Title: USP39 – ubiquitinyl hydrolase 1 in Equus caballus

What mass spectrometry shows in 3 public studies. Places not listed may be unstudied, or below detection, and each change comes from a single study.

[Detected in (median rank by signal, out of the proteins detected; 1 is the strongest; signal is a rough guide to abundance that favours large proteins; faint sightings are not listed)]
endometrium  no. 790 of 2000 (1 study)
myofibroblasts  no. 2200 of 3200 (1 study)
superficial digital flexor tendon  no. 2800 of 4600 (1 study)
common digital extensor tendon  no. 2600 of 3800 (1 study)